Smg5 – LD36341p in Drosophila melanogaster [Q9V414]

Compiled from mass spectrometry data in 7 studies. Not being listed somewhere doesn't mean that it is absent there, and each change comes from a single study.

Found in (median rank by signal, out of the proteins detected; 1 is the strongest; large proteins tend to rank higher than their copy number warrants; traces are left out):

• S2R+ cells — no. 1300 of 4200 (1 study)
• prepupa — no. 2200 of 6900 (1 study)
• larva — no. 2600 of 5000 (1 study)
• testis — no. 2900 of 5700 (1 study)
• head — no. 3200 of 5800 (2 studies, 2900 to 3400)

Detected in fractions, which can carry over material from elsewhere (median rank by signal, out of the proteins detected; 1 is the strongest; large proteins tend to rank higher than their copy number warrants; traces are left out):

• L2-4 cells, final pellet — no. 980 of 3300 (1 study)

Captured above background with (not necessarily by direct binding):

• anti-GFP pull-downs from salivary glands of third instar Drosophila melanogaster larvae | MIM-Emerald pull-down vs yw control pull-down | 3.4x (n=4)